Slc13a3 – Na(+)/dicarboxylate cotransporter 3 in Rattus norvegicus [Q9Z0Z5]

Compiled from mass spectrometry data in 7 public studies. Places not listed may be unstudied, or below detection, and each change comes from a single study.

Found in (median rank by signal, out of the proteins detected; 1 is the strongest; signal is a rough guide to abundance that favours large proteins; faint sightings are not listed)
* kidney tubules  no. 700 of 5900 (1 study)
* glomerulus  no. 730 of 6200 (1 study)
* kidney  no. 1400 of 2900 (5 studies, 1000 to 1600)

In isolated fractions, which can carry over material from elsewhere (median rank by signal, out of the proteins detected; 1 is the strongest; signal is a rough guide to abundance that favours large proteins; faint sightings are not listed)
* liver, microsomes  no. 1600 of 5400 (1 study)

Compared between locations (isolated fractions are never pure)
* Rattus norvegicus | kidney vs lung | quantified only in kidney (n=8, technical repeats)